# SLC25A3, Solute carrier family 25 member 3 in Felis catus [A0ABI7Z7D7]

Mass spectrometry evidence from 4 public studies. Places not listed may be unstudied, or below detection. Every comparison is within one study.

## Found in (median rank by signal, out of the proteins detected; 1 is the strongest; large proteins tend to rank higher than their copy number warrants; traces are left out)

* oocytes: rank 140 of 3200 (1 study)
* heart: rank 82 of 530 (1 study)
* skeletal muscle: rank 370 of 2100 (1 study)
* renal medulla: rank 520 of 2400 (1 study)
* renal cortex: rank 800 of 2600 (1 study)